**Gallus gallus OSBPL9 – Oxysterol-binding protein**

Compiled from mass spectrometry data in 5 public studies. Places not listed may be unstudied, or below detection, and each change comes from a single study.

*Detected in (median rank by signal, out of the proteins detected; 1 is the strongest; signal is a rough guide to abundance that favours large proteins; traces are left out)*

  bursa of Fabricius (Gallus gallus with Reticuloendotheliosis virus) — rank 1500 of 5600 (1 study)
  chondrogenic micromass culture — rank 1600 of 5900 (1 study)
  midbrain — rank 2100 of 5800 (1 study)
  brain — rank 2800 of 6300 (1 study)

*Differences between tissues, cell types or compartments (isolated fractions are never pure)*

  migrasomes (trypsin) vs cell body [Gallus gallus embryo cells]: 1.4-fold lower (n=2)